**mat2aa S-adenosylmethionine synthase, Danio rerio**

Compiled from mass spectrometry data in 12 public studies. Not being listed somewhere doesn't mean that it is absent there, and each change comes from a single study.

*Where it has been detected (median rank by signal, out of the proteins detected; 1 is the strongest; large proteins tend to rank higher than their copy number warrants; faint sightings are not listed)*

* PAC2 cells [no. 1100 of 6400 (1 study)]
* larval trunk [no. 1200 of 5700 (1 study)]
* endothelial cells [no. 720 of 2000 (1 study)]
* larva [no. 1100 of 3700 (2 studies, 660 to 1600)]
* eye [no. 1000 of 2700 (1 study)]
* atrium [no. 1500 of 5300 (1 study)]
* ventricle [no. 1500 of 5000 (1 study)]
* liver [no. 1700 of 5200 (1 study)]
* sperm [no. 1600 of 4700 (1 study)]
* embryo [no. 1900 of 3800 (3 studies, 620 to 2600)]